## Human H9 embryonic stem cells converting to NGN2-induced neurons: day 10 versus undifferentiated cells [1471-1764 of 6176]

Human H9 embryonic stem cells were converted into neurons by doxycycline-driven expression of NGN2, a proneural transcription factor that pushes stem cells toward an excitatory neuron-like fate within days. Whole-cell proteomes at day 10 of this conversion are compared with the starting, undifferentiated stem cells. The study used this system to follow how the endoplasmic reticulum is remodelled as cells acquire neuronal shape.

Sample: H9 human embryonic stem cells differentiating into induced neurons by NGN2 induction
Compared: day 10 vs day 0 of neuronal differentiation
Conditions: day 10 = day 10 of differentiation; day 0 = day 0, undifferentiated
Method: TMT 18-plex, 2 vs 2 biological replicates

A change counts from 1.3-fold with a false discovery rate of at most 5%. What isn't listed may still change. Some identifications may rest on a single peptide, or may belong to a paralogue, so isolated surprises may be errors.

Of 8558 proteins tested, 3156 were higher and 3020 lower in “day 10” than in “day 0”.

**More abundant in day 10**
AGPAT3 | 3.7-fold, 2/2 agree
NAPA | 3.7-fold, 2/2 agree
SLC25A14 | 3.7-fold, 2/2 agree
PPP3CC | 3.7-fold, 2/2 agree
TRIM3 | 3.7-fold, 2/2 agree
PCDH17 | 3.7-fold, 2/2 agree
CBFB | 3.7-fold, 2/2 agree
PSD3 | 3.6-fold, 2/2 agree
CNTNAP3 | 3.6-fold, 2/2 agree
UBE3B | 3.6-fold, 2/2 agree
ABCB11 | 3.6-fold, 2/2 agree
PPP1R12B | 3.6-fold, 2/2 agree
NADK2 | 3.6-fold, 2/2 agree
SCML1 | 3.6-fold, 2/2 agree
RGS7 | 3.6-fold, 2/2 agree
BEND5 | 3.6-fold, 2/2 agree
TIAM2 | 3.6-fold, 2/2 agree
SMAP2 | 3.6-fold, 2/2 agree
TBC1D24 | 3.6-fold, 2/2 agree
SUN2 | 3.6-fold, 2/2 agree
AK1 | 3.6-fold, 2/2 agree
KLHL42 | 3.6-fold, 2/2 agree
TCP11L1 | 3.6-fold, 2/2 agree
TTC7B | 3.6-fold, 2/2 agree
RABEP1 | 3.6-fold, 2/2 agree
PCTP | 3.6-fold, 2/2 agree
ZFTRAF1 | 3.6-fold, 2/2 agree
PCDHGB4 | 3.5-fold, 2/2 agree
CLCN6 | 3.5-fold, 2/2 agree
RAP1GDS1 | 3.5-fold, 2/2 agree
PIP5K1C | 3.5-fold, 2/2 agree
GSDME | 3.5-fold, 2/2 agree
ADCK5 | 3.5-fold, 2/2 agree
TSC22D4 | 3.5-fold, 2/2 agree
FAM171A2 | 3.5-fold, 2/2 agree
CXXC5 | 3.5-fold, 2/2 agree
MSI1 | 3.5-fold, 2/2 agree
ACTR1B | 3.5-fold, 2/2 agree
CPS1 | 3.5-fold, 2/2 agree
RAB36 | 3.5-fold, 2/2 agree
ARL2BP | 3.5-fold, 2/2 agree
MRTFB | 3.5-fold, 2/2 agree
PRPH | 3.5-fold, 2/2 agree
MAPK8IP1 | 3.5-fold, 2/2 agree
DAPK1 | 3.5-fold, 2/2 agree
DPYS | 3.5-fold, 2/2 agree
TCAF1 | 3.5-fold, 2/2 agree
TTBK1 | 3.5-fold, 2/2 agree
DISP3 | 3.5-fold, 2/2 agree
OXSM | 3.5-fold, 2/2 agree
KIAA1191 | 3.5-fold, 2/2 agree
SULF2 | 3.5-fold, 2/2 agree
GAB2 | 3.5-fold, 2/2 agree
BBS9 | 3.5-fold, 2/2 agree
ATP6V0A1 | 3.5-fold, 2/2 agree
CLCN4 | 3.5-fold, 2/2 agree
JAM3 | 3.5-fold, 2/2 agree
CLGN | 3.5-fold, 2/2 agree
RABL2B | 3.4-fold, 2/2 agree
CYB5D2 | 3.4-fold, 2/2 agree
GM2A | 3.4-fold, 2/2 agree
KBTBD11 | 3.4-fold, 2/2 agree
DPYSL2 | 3.4-fold, 2/2 agree
PCGF3 | 3.4-fold, 2/2 agree
RILPL1 | 3.4-fold, 2/2 agree
FRRS1L | 3.4-fold, 2/2 agree
PITPNM2 | 3.4-fold, 2/2 agree
UBE2L6 | 3.4-fold, 2/2 agree
MBOAT2 | 3.4-fold, 2/2 agree
HSPA12B | 3.4-fold, 2/2 agree
LNPEP | 3.4-fold, 2/2 agree
CLTB | 3.4-fold, 2/2 agree
ENGASE | 3.4-fold, 2/2 agree
WIPF1 | 3.4-fold, 2/2 agree
ZNF185 | 3.4-fold, 2/2 agree
CTNNA2 | 3.4-fold, 2/2 agree
SNAP91 | 3.4-fold, 2/2 agree
BBS7 | 3.4-fold, 2/2 agree
ECM1 | 3.4-fold, 2/2 agree
FER | 3.4-fold, 2/2 agree
FDXR | 3.4-fold, 2/2 agree
ABCB1 | 3.4-fold, 2/2 agree
MECP2 | 3.4-fold, 2/2 agree
OCC1 | 3.4-fold, 2/2 agree
SYN1 | 3.4-fold, 2/2 agree
MICAL1 | 3.4-fold, 2/2 agree
PRDX5 | 3.4-fold, 2/2 agree
MACROH2A2 | 3.4-fold, 2/2 agree
PLEKHA6 | 3.3-fold, 2/2 agree
SMUG1 | 3.3-fold, 2/2 agree
ARSA | 3.3-fold, 2/2 agree
SLC39A11 | 3.3-fold, 2/2 agree
SPECC1L | 3.3-fold, 2/2 agree
WASHC3 | 3.3-fold, 2/2 agree
CCDC50 | 3.3-fold, 2/2 agree
CUL5 | 3.3-fold, 2/2 agree
APOOL | 3.3-fold, 2/2 agree
BAX | 3.3-fold, 2/2 agree
SNPH | 3.3-fold, 2/2 agree
GNPDA2 | 3.3-fold, 2/2 agree
NID1 | 3.3-fold, 2/2 agree
BBS5 | 3.3-fold, 2/2 agree
SOX5 | 3.3-fold, 2/2 agree
TSPAN15 | 3.3-fold, 2/2 agree
ULK2 | 3.3-fold, 2/2 agree
SNX15 | 3.3-fold, 2/2 agree
SULF1 | 3.3-fold, 2/2 agree
GPSM1 | 3.3-fold, 2/2 agree
OSBPL3 | 3.3-fold, 2/2 agree
INPP5F | 3.3-fold, 2/2 agree
GPC1 | 3.3-fold, 2/2 agree
PLGRKT | 3.3-fold, 2/2 agree
EVI5L | 3.2-fold, 2/2 agree
ZBTB22 | 3.2-fold, 2/2 agree
PDE8A | 3.2-fold, 2/2 agree
EPHB3 | 3.2-fold, 2/2 agree
EFHD2 | 3.2-fold, 2/2 agree
MT-CO2 | 3.2-fold, 2/2 agree
ALDH1L2 | 3.2-fold, 2/2 agree
SPC24 | 3.2-fold, 2/2 agree
NRXN1 | 3.2-fold, 2/2 agree
TERF2IP | 3.2-fold, 2/2 agree
ENDOD1 | 3.2-fold, 2/2 agree
WDR37 | 3.2-fold, 2/2 agree
ANK2 | 3.2-fold, 2/2 agree
LNPK | 3.2-fold, 2/2 agree
TSC22D2 | 3.2-fold, 2/2 agree
IL17RC | 3.2-fold, 2/2 agree
MICU3 | 3.2-fold, 2/2 agree
MAN2A2 | 3.2-fold, 2/2 agree
TRIM68 | 3.2-fold, 2/2 agree
TMEM65 | 3.2-fold, 2/2 agree
CARD8 | 3.2-fold, 2/2 agree
IFI27L2 | 3.2-fold, 2/2 agree
GUK1 | 3.2-fold, 2/2 agree
CAMK2D | 3.2-fold, 2/2 agree
EVI5 | 3.2-fold, 2/2 agree
EPB41L1 | 3.2-fold, 2/2 agree
CPPED1 | 3.2-fold, 2/2 agree
NUCB2 | 3.2-fold, 2/2 agree
CRIPT | 3.2-fold, 2/2 agree
ASAH1 | 3.2-fold, 2/2 agree
C11orf54 | 3.2-fold, 2/2 agree
TTLL1 | 3.2-fold, 2/2 agree
CRYBG3 | 3.2-fold, 2/2 agree
CCDC22 | 3.2-fold, 2/2 agree
NAGK | 3.2-fold, 2/2 agree

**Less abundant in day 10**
SURF6 | 3.2-fold, 2/2 agree
MASTL | 3.2-fold, 2/2 agree
SRXN1 | 3.2-fold, 2/2 agree
IRF2BPL | 3.2-fold, 2/2 agree
DNMT1 | 3.2-fold, 2/2 agree
TTC27 | 3.2-fold, 2/2 agree
ANXA11 | 3.2-fold, 2/2 agree
FN1 | 3.2-fold, 2/2 agree
CENPH | 3.2-fold, 2/2 agree
SYNJ2 | 3.2-fold, 2/2 agree
ATAD3B | 3.2-fold, 2/2 agree
RSRC2 | 3.2-fold, 2/2 agree
GLE1 | 3.2-fold, 2/2 agree
DHCR24 | 3.2-fold, 2/2 agree
NUFIP1 | 3.2-fold, 2/2 agree
SETD6 | 3.2-fold, 2/2 agree
MAP9 | 3.2-fold, 2/2 agree
REXO4 | 3.2-fold, 2/2 agree
TTC38 | 3.2-fold, 2/2 agree
CEP43 | 3.2-fold, 2/2 agree
MAP4K3 | 3.2-fold, 2/2 agree
SYPL1 | 3.2-fold, 2/2 agree
FABP7 | 3.2-fold, 2/2 agree
LITAF | 3.2-fold, 2/2 agree
MTERF3 | 3.2-fold, 2/2 agree
CCNL2 | 3.2-fold, 2/2 agree
STEAP2 | 3.2-fold, 2/2 agree
TRIM11 | 3.2-fold, 2/2 agree
RFC1 | 3.2-fold, 2/2 agree
ZNF195 | 3.2-fold, 2/2 agree
DIAPH1 | 3.2-fold, 2/2 agree
FBXL6 | 3.2-fold, 2/2 agree
SLX9 | 3.1-fold, 2/2 agree
MPHOSPH10 | 3.1-fold, 2/2 agree
EOGT | 3.1-fold, 2/2 agree
SPAG5 | 3.1-fold, 2/2 agree
SQSTM1 | 3.1-fold, 2/2 agree
HACL1 | 3.1-fold, 2/2 agree
ADGRV1 | 3.1-fold, 2/2 agree
FTSJ3 | 3.1-fold, 2/2 agree
OAT | 3.1-fold, 2/2 agree
NEK2 | 3.1-fold, 2/2 agree
FAU | 3.1-fold, 2/2 agree
ACACA | 3.1-fold, 2/2 agree
PDXDC1 | 3.1-fold, 2/2 agree
ESCO1 | 3.1-fold, 2/2 agree
PAFAH2 | 3.1-fold, 2/2 agree
C2CD2 | 3.1-fold, 2/2 agree
NOC4L | 3.1-fold, 2/2 agree
MRM3 | 3.1-fold, 2/2 agree
ASPM | 3.1-fold, 2/2 agree
MORF4L1 | 3.1-fold, 2/2 agree
TRMT1 | 3.1-fold, 2/2 agree
DOCK9 | 3.1-fold, 2/2 agree
TBL3 | 3.1-fold, 2/2 agree
SAV1 | 3.1-fold, 2/2 agree
HLTF | 3.1-fold, 2/2 agree
PDF | 3.1-fold, 2/2 agree
DKC1 | 3.1-fold, 2/2 agree
SKA1 | 3.1-fold, 2/2 agree
WNK2 | 3.1-fold, 2/2 agree
P3H4 | 3.1-fold, 2/2 agree
FGD5 | 3.1-fold, 2/2 agree
KIF11 | 3.1-fold, 2/2 agree
TICRR | 3.1-fold, 2/2 agree
MACIR | 3.1-fold, 2/2 agree
RRP12 | 3.1-fold, 2/2 agree
TXLNG | 3.1-fold, 2/2 agree
THEMIS2 | 3.1-fold, 2/2 agree
AK6 | 3.1-fold, 2/2 agree
MFSD3 | 3.1-fold, 2/2 agree
MTARC2 | 3.1-fold, 2/2 agree
CUL4A | 3.1-fold, 2/2 agree
DDX52 | 3.1-fold, 2/2 agree
EEF1D | 3.1-fold, 2/2 agree
ADCY2 | 3.1-fold, 2/2 agree
RRP15 | 3.1-fold, 2/2 agree
VSNL1 | 3-fold, 2/2 agree
SLC5A6 | 3-fold, 2/2 agree
RGL3 | 3-fold, 2/2 agree
ADGRB1 | 3-fold, 2/2 agree
LTV1 | 3-fold, 2/2 agree
NGRN | 3-fold, 2/2 agree
PLEKHA2 | 3-fold, 2/2 agree
SRSF11 | 3-fold, 2/2 agree
PNISR | 3-fold, 2/2 agree
RAB31 | 3-fold, 2/2 agree
DNAJC2 | 3-fold, 2/2 agree
RRP36 | 3-fold, 2/2 agree
DAG1 | 3-fold, 2/2 agree
TMEM209 | 3-fold, 2/2 agree
PCLAF | 3-fold, 2/2 agree
PTPRG | 3-fold, 2/2 agree
NHSL1 | 3-fold, 2/2 agree
APEX2 | 3-fold, 2/2 agree
NT5DC1 | 3-fold, 2/2 agree
CEP55 | 3-fold, 2/2 agree
IPO4 | 3-fold, 2/2 agree
NIBAN2 | 3-fold, 2/2 agree
CDR2 | 3-fold, 2/2 agree
TCEAL2 | 3-fold, 2/2 agree
YTHDC2 | 3-fold, 2/2 agree
CBR1 | 3-fold, 2/2 agree
RCC2 | 3-fold, 2/2 agree
MTFP1 | 3-fold, 2/2 agree
DYSF | 3-fold, 2/2 agree
UBAP2 | 3-fold, 2/2 agree
DEK | 3-fold, 2/2 agree
SLITRK4 | 3-fold, 2/2 agree
SPATS2L | 3-fold, 2/2 agree
POLE2 | 3-fold, 2/2 agree
CENPQ | 3-fold, 2/2 agree
SUMF1 | 3-fold, 2/2 agree
PLA2G4A | 3-fold, 2/2 agree
MPZL1 | 3-fold, 2/2 agree
TMEM131L | 2.9-fold, 2/2 agree
NOP14 | 2.9-fold, 2/2 agree
AURKAIP1 | 2.9-fold, 2/2 agree
NUMB | 2.9-fold, 2/2 agree
MCM3AP | 2.9-fold, 2/2 agree
PRPF38B | 2.9-fold, 2/2 agree
MAN1A1 | 2.9-fold, 2/2 agree
NME2P1 | 2.9-fold, 2/2 agree
DLGAP1 | 2.9-fold, 2/2 agree
SLC4A7 | 2.9-fold, 2/2 agree
AUH | 2.9-fold, 2/2 agree
ZFC3H1 | 2.9-fold, 2/2 agree
SCAF11 | 2.9-fold, 2/2 agree
NSA2 | 2.9-fold, 2/2 agree
EHMT1 | 2.9-fold, 2/2 agree
KNSTRN | 2.9-fold, 2/2 agree
LRIG1 | 2.9-fold, 2/2 agree
NOL7 | 2.9-fold, 2/2 agree
KDM2B | 2.9-fold, 2/2 agree
CHMP2B | 2.9-fold, 2/2 agree
COL6A2 | 2.9-fold, 2/2 agree
GRAMD1A | 2.9-fold, 2/2 agree
RANGAP1 | 2.9-fold, 2/2 agree
TBRG4 | 2.9-fold, 2/2 agree
BRD4 | 2.9-fold, 2/2 agree
CAMSAP3 | 2.9-fold, 2/2 agree
SUPT16H | 2.9-fold, 2/2 agree
CAD | 2.9-fold, 2/2 agree
HMGA1 | 2.9-fold, 2/2 agree
APLP2 | 2.9-fold, 2/2 agree
MBOAT1 | 2.9-fold, 2/2 agree
PTPRJ | 2.9-fold, 2/2 agree